**TGGT1_234610 WD-40 repeat protein in Toxoplasma gondii**

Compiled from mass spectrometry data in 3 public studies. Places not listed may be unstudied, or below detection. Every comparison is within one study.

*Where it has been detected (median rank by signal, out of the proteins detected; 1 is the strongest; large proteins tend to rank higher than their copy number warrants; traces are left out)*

• tachyzoites: no. 1300 of 4800 (2 studies, 1100 to 1500)
• cultured cells: no. 1200 of 2600 (1 study)

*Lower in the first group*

• Toxoplasma gondii GT1 tachyzoites purified from infected human foreskin fibroblast cultures; iron depletion (deferoxamine) vs control: 1.8x (n=3)